Haloferax volcanii ppc, phosphoenolpyruvate carboxylase

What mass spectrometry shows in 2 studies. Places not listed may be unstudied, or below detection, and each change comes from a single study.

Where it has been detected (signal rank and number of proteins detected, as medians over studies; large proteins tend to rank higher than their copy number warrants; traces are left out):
cultured cells: #240 of 2200 (1 study)

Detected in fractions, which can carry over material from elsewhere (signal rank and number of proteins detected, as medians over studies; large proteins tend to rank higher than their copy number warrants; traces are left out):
cultured cells, soluble fraction: #240 of 2200 (1 study)
cultured cells, membranes: #530 of 2200 (1 study)